== Protein phosphatase Mn(2+)-dependent 1K (PPM1K) in Bos taurus ==

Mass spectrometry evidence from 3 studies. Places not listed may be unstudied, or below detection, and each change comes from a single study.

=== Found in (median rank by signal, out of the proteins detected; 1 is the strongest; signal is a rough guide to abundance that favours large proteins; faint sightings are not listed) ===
• granulosa cells	#2700 of 4100 (1 study)
• kidney	#3100 of 5200 (1 study)

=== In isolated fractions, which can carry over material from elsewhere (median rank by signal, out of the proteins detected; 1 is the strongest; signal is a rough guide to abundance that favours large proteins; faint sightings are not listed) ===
• heart, mitochondria	#820 of 3500 (1 study)